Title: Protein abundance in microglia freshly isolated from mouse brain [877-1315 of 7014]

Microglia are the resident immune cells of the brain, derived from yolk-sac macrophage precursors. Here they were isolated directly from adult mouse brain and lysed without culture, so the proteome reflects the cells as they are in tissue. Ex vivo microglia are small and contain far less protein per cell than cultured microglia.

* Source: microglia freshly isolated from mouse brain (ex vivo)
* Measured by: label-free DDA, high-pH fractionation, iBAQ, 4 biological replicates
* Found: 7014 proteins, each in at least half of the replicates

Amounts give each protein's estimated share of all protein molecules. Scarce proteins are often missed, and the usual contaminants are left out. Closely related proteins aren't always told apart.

rank	gene	description	abundance (ppm)
877	Gmpr	GMP reductase 1	88
878	Vps35	Vacuolar protein sorting-associated protein 35	88
879	Atp1b2	Sodium/potassium-transporting ATPase subunit beta-2	88
880	Ccar1	Cell division cycle and apoptosis regulator protein 1	88
881	Pnkp	Bifunctional polynucleotide phosphatase/kinase	87
882	Fubp3	Far upstream element (FUSE) binding protein 3	87
883	Psap	Prosaposin	87
884	Acyp1	Acylphosphatase-1	87
885	Ndufb10	NADH dehydrogenase [ubiquinone] 1 beta subcomplex subunit 10	86
886	Ubl5	Ubiquitin-like protein 5	86
887	Ddb1	DNA damage-binding protein 1	86
888	Psmd7	26S proteasome non-ATPase regulatory subunit 7	86
889	Eif2s2	Eukaryotic translation initiation factor 2 subunit 2	86
890	Sirt2	NAD-dependent protein deacetylase sirtuin-2	86
891	Ndufb4	NADH dehydrogenase [ubiquinone] 1 beta subcomplex subunit 4	85
892	Poldip3	Polymerase delta-interacting protein 3	85
893	Cnpy2	Protein canopy homolog 2	85
894	Ralb	Ras-related protein Ral-B	85
895	Ssr1	Translocon-associated protein subunit alpha	85
896	Hdlbp	Vigilin	85
897	Dkc1	H/ACA ribonucleoprotein complex subunit DKC1	85
898	Pds5a	Sister chromatid cohesion protein PDS5 homolog A	85
899	Adap2	Arf-GAP with dual PH domain-containing protein 2	85
900	Csnk2b	Casein kinase II subunit beta	85
901	Acaa1a/Acaa1b	3-ketoacyl-CoA thiolase A, peroxisomal	84
902	Gsto1	Glutathione S-transferase omega-1	84
903	Chchd3	MICOS complex subunit Mic19	84
904	Smarce1	SWI/SNF-related matrix-associated actin-dependent regulator of chromatin subfamily E member 1	84
905	Wdr82	WD repeat-containing protein 82	84
906	Ndufa12	NADH dehydrogenase [ubiquinone] 1 alpha subcomplex subunit 12	84
907	Csf1r	Macrophage colony-stimulating factor 1 receptor	84
908	Aldh6a1	Methylmalonate-semialdehyde/malonate-semialdehyde dehydrogenase [acylating], mitochondrial	84
909	Kgd4	Alpha-ketoglutarate dehydrogenase component 4	84
910	Vamp8	Vesicle-associated membrane protein 8	84
911	Ube2k	Ubiquitin-conjugating enzyme E2 K	83
912	Nars1	Asparagine--tRNA ligase, cytoplasmic	83
913	Wdr5	WD repeat-containing protein 5	83
914	Napa	Alpha-soluble NSF attachment protein	83
915	Ndufa2	NADH dehydrogenase [ubiquinone] 1 alpha subcomplex subunit 2	83
916	Cdc5l	Cell division cycle 5-like protein	83
917	Mtfmt	Methionyl-tRNA formyltransferase, mitochondrial	83
918	As3mt	Arsenite methyltransferase	83
919	Cfdp1	Craniofacial development protein 1	83
920	Tmed2	Transmembrane emp24 domain-containing protein 2	83
921	Raver1	Ribonucleoprotein PTB-binding 1	83
922	Hk1	Hexokinase-1	82
923	Rsu1	Ras suppressor protein 1	82
924	Nudt3	Diphosphoinositol polyphosphate phosphohydrolase 1	82
925	Mapk14	Mitogen-activated protein kinase 14	82
926	Psmc6	26S proteasome regulatory subunit 10B	82
927	Evl	Ena/VASP-like protein	82
928	Psmd6	26S proteasome non-ATPase regulatory subunit 6	82
929	Dnpep	Aspartyl aminopeptidase	82
930	Srsf11	Serine and arginine-rich splicing factor 11	82
931	Tial1	Nucleolysin TIAR	81
932	Cmtm7	CKLF-like MARVEL transmembrane domain-containing protein 7	81
933	Tcerg1	Transcription elongation regulator 1	81
934	Psmc3	26S proteasome regulatory subunit 6A	81
935	Nup62	Nuclear pore glycoprotein p62	81
936	Ppp1r2	Protein phosphatase inhibitor 2	81
937	Gstm5	Glutathione S-transferase Mu 5	81
938	Xpo1	Exportin-1	81
939	Cmtm6	CKLF-like MARVEL transmembrane domain-containing protein 6	80
940	Rab3il1	Guanine nucleotide exchange factor for Rab-3A	80
941	Arl8b	ADP-ribosylation factor-like protein 8B	80
942	Pdha1	Pyruvate dehydrogenase E1 component subunit alpha, somatic form, mitochondrial	80
943	Vars1	Valine--tRNA ligase	80
944	F11r	Junctional adhesion molecule A	79
945	Cand1	Cullin-associated NEDD8-dissociated protein 1	79
946	Limd2	LIM domain-containing protein 2	79
947	Rsl1d1	Ribosomal L1 domain-containing protein 1	79
948	Tmed9	Transmembrane emp24 domain-containing protein 9	79
949	Lims1	LIM and senescent cell antigen-like-containing domain protein 1	79
950	Ap2m1	AP-2 complex subunit mu	79
951	Rab1b	Ras-related protein Rab-1B	79
952	Smap2	Stromal membrane-associated protein 2	79
953	Ptpn1	Tyrosine-protein phosphatase non-receptor type 1	79
954	Hk3	Hexokinase-3	78
955	Ddx3x/D1Pas1	ATP-dependent RNA helicase DDX3X	78
956	Lzic	Protein LZIC	78
957	Sar1b	Small COPII coat GTPase SAR1B	78
958	Bag1	BAG family molecular chaperone regulator 1	78
959	Ppih	Peptidyl-prolyl cis-trans isomerase H	78
960	Pfkl	ATP-dependent 6-phosphofructokinase, liver type	77
961	Top2b	DNA topoisomerase 2-beta	77
962	Luc7l3	Luc7-like protein 3	77
963	Ndufa6	NADH dehydrogenase [ubiquinone] 1 alpha subcomplex subunit 6	77
964	Ndufs1	NADH-ubiquinone oxidoreductase 75 kDa subunit, mitochondrial	77
965	Smndc1	Survival of motor neuron-related-splicing factor 30	77
966	Mpi	Mannose-6-phosphate isomerase	76
967	Cops6	COP9 signalosome complex subunit 6	76
968	Prpf38b	Pre-mRNA-splicing factor 38B	76
969	Ivd	Isovaleryl-CoA dehydrogenase, mitochondrial	76
970	Naxe	NAD(P)H-hydrate epimerase	76
971	Cops4	COP9 signalosome complex subunit 4	76
972	Csk	Tyrosine-protein kinase CSK	75
973	Uqcrfs1	Cytochrome b-c1 complex subunit Rieske, mitochondrial	75
974	Pdcd6ip	Programmed cell death 6-interacting protein	75
975	Bclaf1	Bcl-2-associated transcription factor 1	75
976	Mat2b	Methionine adenosyltransferase 2 subunit beta	75
977	Hadh	Hydroxyacyl-coenzyme A dehydrogenase, mitochondrial	75
978	Gar1	H/ACA ribonucleoprotein complex subunit 1	75
979	Cpne3	Copine-3	75
980	Fam32a	Protein FAM32A	75
981	Nedd8	Ubiquitin-like protein NEDD8	75
982	Hnrnpdl	Heterogeneous nuclear ribonucleoprotein D-like	75
983	Dctn2	Dynactin subunit 2	75
984	Smarcd2	SWI/SNF-related matrix-associated actin-dependent regulator of chromatin subfamily D member 2	75
985	Thop1	Thimet oligopeptidase	75
986	Srp72	Signal recognition particle subunit SRP72	75
987	Nup93	Nuclear pore complex protein Nup93	74
988	Pgls	6-phosphogluconolactonase	74
989	Hmgn3	High mobility group nucleosome-binding domain-containing protein 3	74
990	Tram1	Translocating chain-associated membrane protein 1	74
991	Tmem14c	Transmembrane protein 14C	74
992	Tbxas1	Thromboxane-A synthase	74
993	Ikzf1	DNA-binding protein Ikaros	74
994	Rbm17	Splicing factor 45	74
995	Git2	ARF GTPase-activating protein GIT2	74
996	Coro1c	Coronin-1C	74
997	Lypla2	Acyl-protein thioesterase 2	74
998	Gabpa	GA-binding protein alpha chain	74
999	Atp8b4	Phospholipid-transporting ATPase	74
1000	Psmd9	26S proteasome non-ATPase regulatory subunit 9	73
1001	Sfxn5	Sideroflexin-5	73
1002	Tm9sf3	Transmembrane 9 superfamily member 3	73
1003	Plrg1	Pleiotropic regulator 1	73
1004	Mtap	S-methyl-5'-thioadenosine phosphorylase	73
1005	Cebpg	CCAAT/enhancer-binding protein gamma	73
1006	Gspt1	Eukaryotic peptide chain release factor GTP-binding subunit ERF3A	73
1007	Gsr	Glutathione reductase, mitochondrial	73
1008	Cggbp1	CGG triplet repeat-binding protein 1	73
1009	Atp1a1	Sodium/potassium-transporting ATPase subunit alpha-1	72
1010	Ap2s1	AP-2 complex subunit sigma	72
1011	Tfg	TFG protein	72
1012	Psmd8	26S proteasome non-ATPase regulatory subunit 8	72
1013	Lamtor3	Ragulator complex protein LAMTOR3	72
1014	Ssrp1	FACT complex subunit SSRP1	72
1015	Sucla2	Succinate--CoA ligase [ADP-forming] subunit beta, mitochondrial	72
1016	Atic	Bifunctional purine biosynthesis protein ATIC	72
1017	Rnmt	mRNA cap guanine-N(7) methyltransferase	72
1018	Cdkn2aip	CDKN2A-interacting protein	72
1019	Gltp	Glycolipid transfer protein	72
1020	Mpc1	Mitochondrial pyruvate carrier 1	72
1021	Rbbp9	Serine hydrolase RBBP9	71
1022	Skp1	S-phase kinase-associated protein 1	71
1023	Cdc37	Hsp90 co-chaperone Cdc37	71
1024	Dlst	Dihydrolipoyllysine-residue succinyltransferase component of 2-oxoglutarate dehydrogenase complex, mitochondrial	71
1025	Ptgr3	Prostaglandin reductase-3	71
1026	Arcn1	Coatomer subunit delta	71
1027	Prpsap2	Phosphoribosyl pyrophosphate synthase-associated protein 2	71
1028	Psme3	Proteasome activator complex subunit 3	70
1029	Gpx1	Glutathione peroxidase 1	70
1030	Stt3a	Dolichyl-diphosphooligosaccharide--protein glycosyltransferase subunit STT3A	70
1031	Ctsf	Cathepsin F	70
1032	Lactb2	Endoribonuclease LACTB2	70
1033	Inpp5d	Phosphatidylinositol 3,4,5-trisphosphate 5-phosphatase 1	70
1034	Uap1l1	UDP-N-acetylhexosamine pyrophosphorylase-like protein 1	69
1035	Prpf40a	Pre-mRNA-processing factor 40 homolog A	69
1036	Fh	Fumarate hydratase, mitochondrial	69
1037	Ctsa	Lysosomal protective protein	69
1038	Gps1	COP9 signalosome complex subunit 1	69
1039	Nup35	Nucleoporin NUP35	69
1040	Arrb1	Beta-arrestin-1	69
1041	Cnbp	CCHC-type zinc finger nucleic acid binding protein	69
1042	Acbd3	Golgi resident protein GCP60	69
1043	Akap8	A-kinase anchor protein 8	68
1044	Bpgm	Bisphosphoglycerate mutase	68
1045	Ppid	Peptidyl-prolyl cis-trans isomerase D	68
1046	Supt16h	FACT complex subunit SPT16	68
1047	Uqcr10	Cytochrome b-c1 complex subunit 9	68
1048	Rnps1	RNA-binding protein with serine-rich domain 1	68
1049	Syk	Tyrosine-protein kinase SYK	68
1050	Polr2k	DNA-directed RNA polymerases I, II, and III subunit RPABC4	68
1051	Mt3	Metallothionein-3	68
1052	Thy1	Thy-1 membrane glycoprotein	68
1053	Pts	6-pyruvoyl tetrahydrobiopterin synthase	68
1054	Atp1a3	Sodium/potassium-transporting ATPase subunit alpha-3	67
1055	Ahcyl1	S-adenosylhomocysteine hydrolase-like protein 1	67
1056	Bax	Apoptosis regulator BAX	67
1057	Rps6ka5	Ribosomal protein S6 kinase alpha-5	67
1058	Pafah1b1	Platelet-activating factor acetylhydrolase IB subunit beta	67
1059	B2m	Beta-2-microglobulin	67
1060	Pnn	Pinin	67
1061	Gpx4	Phospholipid hydroperoxide glutathione peroxidase GPX4	67
1062	Apip	Methylthioribulose-1-phosphate dehydratase	67
1063	Cbr3	Carbonyl reductase [NADPH] 3	66
1064	Umps	Uridine 5'-monophosphate synthase	66
1065	Rab21	Ras-related protein Rab-21	66
1066	Farsa	Phenylalanine--tRNA ligase alpha subunit	66
1067	Usp5	Ubiquitin carboxyl-terminal hydrolase 5	66
1068	Ndufa9	NADH dehydrogenase [ubiquinone] 1 alpha subcomplex subunit 9, mitochondrial	66
1069	Polr2c	DNA-directed RNA polymerase II subunit RPB3	66
1070	Ugp2	UTP--glucose-1-phosphate uridylyltransferase	66
1071	Pecr	Peroxisomal trans-2-enoyl-CoA reductase	66
1072	Ncbp1	Nuclear cap-binding protein subunit 1	66
1073	Ganc	Neutral alpha-glucosidase C	66
1074	Caprin1	Caprin-1	66
1075	Fhl3	Four and a half LIM domains protein 3	65
1076	Sart1	U4/U6.U5 tri-snRNP-associated protein 1	65
1077	Npepps	Puromycin-sensitive aminopeptidase	65
1078	Pafah1b3	Platelet-activating factor acetylhydrolase IB subunit alpha1	65
1079	Hras	GTPase HRas	65
1080	Sh3glb1	Endophilin-B1	64
1081	Calm3/Calm2/Calm1	Calmodulin-3	64
1082	Pdcd5	Programmed cell death protein 5	64
1083	Eif3j1	Eukaryotic translation initiation factor 3 subunit J-A	64
1084	Smarca4	SWI/SNF-related matrix-associated actin-dependent regulator of chromatin subfamily A member 4	64
1085	Acp1	Low molecular weight phosphotyrosine protein phosphatase	64
1086	Chmp5	Charged multivesicular body protein 5	64
1087	Sec61g	Protein transport protein Sec61 subunit gamma	64
1088	Mef2a	Myocyte-specific enhancer factor 2A	64
1089	Prpf31	U4/U6 small nuclear ribonucleoprotein Prp31	64
1090	Map2k2	Dual specificity mitogen-activated protein kinase kinase 2	64
1091	Naxd	ATP-dependent (S)-NAD(P)H-hydrate dehydratase	64
1092	U2surp	U2 snRNP-associated SURP motif-containing protein	64
1093	Rnaset2b/Rnaset2a	Ribonuclease T2-B	63
1094	Ogdh	2-oxoglutarate dehydrogenase complex component E1	63
1095	Decr1	2,4-dienoyl-CoA reductase [(3E)-enoyl-CoA-producing], mitochondrial	63
1096	Ndufa5	NADH dehydrogenase [ubiquinone] 1 alpha subcomplex subunit 5	63
1097	Scamp2	Secretory carrier-associated membrane protein 2	63
1098	Ctbp2	C-terminal-binding protein 2	63
1099	Idh3b	Isocitrate dehydrogenase	63
1100	Ilk	Scaffold protein ILK	63
1101	Nap1l4	Nucleosome assembly protein 1-like 4	63
1102	Pcmt1	Protein-L-isoaspartate(D-aspartate) O-methyltransferase	63
1103	Srp9	Signal recognition particle 9 kDa protein	63
1104	Asrgl1	Isoaspartyl peptidase/L-asparaginase	63
1105	Lman2	Vesicular integral-membrane protein VIP36	63
1106	Acly	ATP-citrate synthase	63
1107	Galk2	N-acetylgalactosamine kinase	63
1108	Mpdu1	Mannose-P-dolichol utilization defect 1 protein	63
1109	Ncf2	Neutrophil cytosol factor 2	63
1110	Psmd14	26S proteasome non-ATPase regulatory subunit 14	62
1111	Ostc	Oligosaccharyltransferase complex subunit OSTC	62
1112	Abat	4-aminobutyrate aminotransferase, mitochondrial	62
1113	Rtn1	Reticulon-1	62
1114	Actn4	Alpha-actinin-4	62
1115	Cirbp	Cold-inducible RNA-binding protein	62
1116	Vps26a	Vacuolar protein sorting-associated protein 26A	62
1117	Safb	Scaffold attachment factor B1	62
1118	Acot13	Acyl-coenzyme A thioesterase 13	62
1119	Pgrmc2	Membrane-associated progesterone receptor component 2	62
1120	Ppp1r8	Nuclear inhibitor of protein phosphatase 1	61
1121	Ccar2	Cell cycle and apoptosis regulator protein 2	61
1122	Dnajb11	DnaJ homolog subfamily B member 11	61
1123	Psmd1	26S proteasome non-ATPase regulatory subunit 1	61
1124	Adprh	ADP-ribosylhydrolase ARH1	61
1125	Ndufv1	NADH dehydrogenase [ubiquinone] flavoprotein 1, mitochondrial	61
1126	Ncbp2	Nuclear cap-binding protein subunit 2	61
1127	Vapb	Vesicle-associated membrane protein-associated protein B	61
1128	Tnpo1	Transportin-1	61
1129	Actr1a	Alpha-centractin	61
1130	Thyn1	Thymocyte nuclear protein 1	61
1131	Camk2d	Calcium/calmodulin-dependent protein kinase type II subunit delta	61
1132	Cltb	Clathrin light chain B	60
1133	Entpd1	Ectonucleoside triphosphate diphosphohydrolase 1	60
1134	Ddx6	Probable ATP-dependent RNA helicase DDX6	60
1135	Rab5b	Ras-related protein Rab-5B	60
1136	Uso1	General vesicular transport factor p115	60
1137	Eif3a	Eukaryotic translation initiation factor 3 subunit A	60
1138	Lman1	Protein ERGIC-53	60
1139	Papss1	Bifunctional 3'-phosphoadenosine 5'-phosphosulfate synthase 1	60
1140	Hyou1	Hypoxia up-regulated protein 1	60
1141	Aldh7a1	Alpha-aminoadipic semialdehyde dehydrogenase	60
1142	Nipsnap2	Protein NipSnap homolog 2	60
1143	Gpm6a	Neuronal membrane glycoprotein M6-a	60
1144	Lamtor1	Ragulator complex protein LAMTOR1	59
1145	Dnaja2	DnaJ homolog subfamily A member 2	59
1146	Farsb	Phenylalanine--tRNA ligase beta subunit	59
1147	Nrf1	Nuclear respiratory factor 1	59
1148	Sdf2l1	Stromal cell-derived factor 2-like protein 1	59
1149	Arf5	ADP-ribosylation factor 5	59
1150	Ndufs5	NADH dehydrogenase [ubiquinone] iron-sulfur protein 5	59
1151	Ipo7	Importin-7	59
1152	Ndufa13	NADH dehydrogenase [ubiquinone] 1 alpha subcomplex subunit 13	59
1153	Ddx23	Probable ATP-dependent RNA helicase DDX23	59
1154	Ociad1	OCIA domain-containing protein 1	59
1155	Mtch2	Mitochondrial carrier homolog 2	59
1156	Zranb2	Zinc finger Ran-binding domain-containing protein 2	58
1157	Rab18	Ras-related protein Rab-18	58
1158	Acadvl	Very long-chain specific acyl-CoA dehydrogenase, mitochondrial	58
1159	Hdac2	Histone deacetylase 2	58
1160	Sp3	Transcription factor Sp3	58
1161	Kpna6	Importin subunit alpha-7	58
1162	Nudc	Nuclear migration protein nudC	58
1163	Adss1	Adenylosuccinate synthetase isozyme 1	58
1164	Cops5	COP9 signalosome complex subunit 5	58
1165	Mtrex	Exosome RNA helicase MTR4	58
1166	Alox5	Polyunsaturated fatty acid 5-lipoxygenase	58
1167	Pgp	Glycerol-3-phosphate phosphatase	58
1168	Tbl1x	F-box-like/WD repeat-containing protein TBL1X	57
1169	Ddx42	ATP-dependent RNA helicase DDX42	57
1170	Aco1	Cytoplasmic aconitate hydratase	57
1171	Map1s	Microtubule-associated protein 1S	57
1172	Sec13	Protein SEC13 homolog	57
1173	Yy1	Transcriptional repressor protein YY1	57
1174	Gdi1	Rab GDP dissociation inhibitor alpha	57
1175	Wbp2	WW domain-binding protein 2	57
1176	Sec31a	Protein transport protein Sec31A	57
1177	Ap2a1	AP-2 complex subunit alpha-1	57
1178	Blmh	Bleomycin hydrolase	57
1179	Ppp2cb	Serine/threonine-protein phosphatase 2A catalytic subunit beta isoform	57
1180	Ncoa5	Nuclear receptor coactivator 5	57
1181	Hacd3	Very-long-chain (3R)-3-hydroxyacyl-CoA dehydratase 3	57
1182	Txndc17	Thioredoxin domain-containing protein 17	57
1183	Ebna1bp2	Probable rRNA-processing protein EBP2	57
1184	Rab32	Ras-related protein Rab-32	57
1185	Apoe	Apolipoprotein E	57
1186	Stmn1	Stathmin	57
1187	Q3TQI7	Splicing factor C9orf78 homolog	57
1188	Rab8a	Ras-related protein Rab-8A	56
1189	Isoc1	Isochorismatase domain-containing protein 1	56
1190	Fkbp4	Peptidyl-prolyl cis-trans isomerase FKBP4	56
1191	Pla2g15	Lysosomal phospholipase A and acyltransferase	56
1192	Prkcd	Protein kinase C delta type	56
1193	Stx1b	Syntaxin-1B	56
1194	Nup155	Nuclear pore complex protein Nup155	56
1195	Sdf4	45 kDa calcium-binding protein	56
1196	Chmp3	Charged multivesicular body protein 3	55
1197	Prpf6	Pre-mRNA-processing factor 6	55
1198	Engase	Cytosolic endo-beta-N-acetylglucosaminidase	55
1199	Csnk2a1	Casein kinase II subunit alpha	55
1200	Yars1	Tyrosine--tRNA ligase, cytoplasmic	55
1201	Hebp1	Heme-binding protein 1	55
1202	Mrfap1	MORF4 family-associated protein 1	55
1203	Apmap	Adipocyte plasma membrane-associated protein	55
1204	Tpd52l2	Tumor protein D54	55
1205	Actg1	Actin, cytoplasmic 2	55
1206	Hexa	Beta-hexosaminidase subunit alpha	55
1207	Suclg2	Succinate--CoA ligase [GDP-forming] subunit beta, mitochondrial	55
1208	Gabarapl2	Gamma-aminobutyric acid receptor-associated protein-like 2	55
1209	Lypla1	Acyl-protein thioesterase 1	55
1210	Slc25a1	Tricarboxylate transport protein, mitochondrial	55
1211	Srp68	Signal recognition particle subunit SRP68	55
1212	Isyna1	Inositol-3-phosphate synthase 1	55
1213	Adprs	ADP-ribosylhydrolase ARH3	55
1214	Smarcb1	SWI/SNF-related matrix-associated actin-dependent regulator of chromatin subfamily B member 1	54
1215	Npepl1	Probable aminopeptidase NPEPL1	54
1216	Nfia	Nuclear factor 1 A-type	54
1217	Sars1	Serine--tRNA ligase, cytoplasmic	54
1218	Eif3i	Eukaryotic translation initiation factor 3 subunit I	54
1219	Prkacb	cAMP-dependent protein kinase catalytic subunit beta	54
1220	Oard1	ADP-ribose glycohydrolase OARD1	54
1221	Emd	Emerin	54
1222	Rtn4	Reticulon-4	54
1223	Dpf2	Zinc finger protein ubi-d4	54
1224	Mesd	LRP chaperone MESD	54
1225	Grhpr	Glyoxylate reductase/hydroxypyruvate reductase	54
1226	Chmp1a	Charged multivesicular body protein 1a	54
1227	Thumpd1	THUMP domain-containing protein 1	53
1228	Pycr3	Pyrroline-5-carboxylate reductase 3	53
1229	Lyn	Tyrosine-protein kinase Lyn	53
1230	Frg1	Protein FRG1	53
1231	Gatad2b	Transcriptional repressor p66-beta	53
1232	Lsm3	U6 snRNA-associated Sm-like protein LSm3	53
1233	Crip1	Cysteine-rich protein 1	53
1234	Nampt	Nicotinamide phosphoribosyltransferase	53
1235	Sp110	Sp110 nuclear body protein	53
1236	Pdcd6	Programmed cell death protein 6	53
1237	Pmm2	Phosphomannomutase 2	53
1238	Cstf2	Cleavage stimulation factor subunit 2	52
1239	Polr2b	DNA-directed RNA polymerase II subunit RPB2	52
1240	Fen1	Flap endonuclease 1	52
1241	Arhgap45	Rho GTPase-activating protein 45	52
1242	Cherp	Calcium homeostasis endoplasmic reticulum protein	52
1243	Cbx5	Chromobox protein homolog 5	52
1244	Nop16	Nucleolar protein 16	52
1245	Jpt2	Jupiter microtubule associated homolog 2	52
1246	Tmx3	Protein disulfide-isomerase TMX3	52
1247	Zfr	Zinc finger RNA-binding protein	52
1248	Idh3g	Isocitrate dehydrogenase [NAD] subunit gamma 1, mitochondrial	52
1249	Bcas2	Pre-mRNA-splicing factor SPF27	52
1250	Cstf1	Cleavage stimulation factor subunit 1	52
1251	Akr7a2	Aflatoxin B1 aldehyde reductase member 2	52
1252	Exosc1	Exosome complex component CSL4	52
1253	Abracl	Costars family protein ABRACL	52
1254	Rnf114	E3 ubiquitin-protein ligase RNF114	52
1255	Tbcb	Tubulin-folding cofactor B	52
1256	Rbm26	RNA-binding protein 26	52
1257	Hagh	Hydroxyacylglutathione hydrolase, mitochondrial	51
1258	Cbfb	Core-binding factor subunit beta	51
1259	Srrm2	Serine/arginine repetitive matrix protein 2	51
1260	Bcl7b	B-cell CLL/lymphoma 7 protein family member B	51
1261	Itgb5	Integrin beta-5	51
1262	Tomm34	Mitochondrial import receptor subunit TOM34	51
1263	Prpf38a	Pre-mRNA-splicing factor 38A	51
1264	Uggt1	UDP-glucose:glycoprotein glucosyltransferase 1	51
1265	Dad1	Dolichyl-diphosphooligosaccharide--protein glycosyltransferase subunit DAD1	51
1266	Eif3e	Eukaryotic translation initiation factor 3 subunit E	51
1267	Nsf	Vesicle-fusing ATPase	51
1268	Ppp6c	Serine/threonine-protein phosphatase 6 catalytic subunit	51
1269	Mcts1	Malignant T-cell-amplified sequence 1	51
1270	Xpo7	Exportin-7	51
1271	Ndufb5	NADH dehydrogenase [ubiquinone] 1 beta subcomplex subunit 5, mitochondrial	51
1272	Rraga/Rragb	Ras-related GTP-binding protein A	50
1273	Ergic1	Endoplasmic reticulum-Golgi intermediate compartment protein 1	50
1274	Prkar1a	cAMP-dependent protein kinase type I-alpha regulatory subunit	50
1275	Pds5b	Sister chromatid cohesion protein PDS5 homolog B	50
1276	Gnao1	Guanine nucleotide-binding protein G(o) subunit alpha	50
1277	Nup58	Nucleoporin p58/p45	50
1278	Cops2	COP9 signalosome complex subunit 2	50
1279	Irf2bp2	Interferon regulatory factor 2-binding protein 2	50
1280	Copa	Coatomer subunit alpha	50
1281	Sp1	Transcription factor Sp1	50
1282	Gmps	GMP synthase [glutamine-hydrolyzing]	50
1283	Arpc5l	Actin-related protein 2/3 complex subunit 5-like protein	50
1284	Itm2b	Integral membrane protein 2B	50
1285	Aars1	Alanine--tRNA ligase, cytoplasmic	50
1286	Tmem201	Transmembrane protein 201	50
1287	Pcyox1	Prenylcysteine oxidase 1	50
1288	Denr	Density-regulated protein	49
1289	Ola1	Obg-like ATPase 1	49
1290	Ssu72	RNA polymerase II subunit A C-terminal domain phosphatase SSU72	49
1291	Abi1	Abl interactor 1	49
1292	Asl	Argininosuccinate lyase	49
1293	Txndc12	Thioredoxin domain-containing protein 12	49
1294	Xrn2	5'-3' exoribonuclease 2	49
1295	Ranbp2	E3 SUMO-protein ligase RanBP2	49
1296	Crk	Adapter molecule crk	49
1297	Strap	Serine-threonine kinase receptor-associated protein	49
1298	Gpd1	Glycerol-3-phosphate dehydrogenase [NAD(+)], cytoplasmic	49
1299	Sf3b4	Splicing factor 3B subunit 4	49
1300	Rab5a	Ras-related protein Rab-5A	49
1301	St3gal6	Type 2 lactosamine alpha-2,3-sialyltransferase	48
1302	Cops3	COP9 signalosome complex subunit 3	48
1303	Pdhb	Pyruvate dehydrogenase E1 component subunit beta, mitochondrial	48
1304	Ipo5	Importin-5	48
1305	Ppp3ca	Protein phosphatase 3 catalytic subunit alpha	48
1306	Ndufb3	NADH dehydrogenase [ubiquinone] 1 beta subcomplex subunit 3	48
1307	Gatm	Glycine amidinotransferase, mitochondrial	48
1308	Sugt1	Protein SGT1 homolog	48
1309	Srgap2	SLIT-ROBO Rho GTPase-activating protein 2	48
1310	Tfeb	Transcription factor EB	48
1311	Pepd	Xaa-Pro dipeptidase	48
1312	Fli1	Friend leukemia integration 1 transcription factor	48
1313	Etfdh	Electron transfer flavoprotein-ubiquinone oxidoreductase, mitochondrial	48
1314	Agpat3	1-acyl-sn-glycerol-3-phosphate acyltransferase gamma	48
1315	Slc4a1	Band 3 anion transport protein	48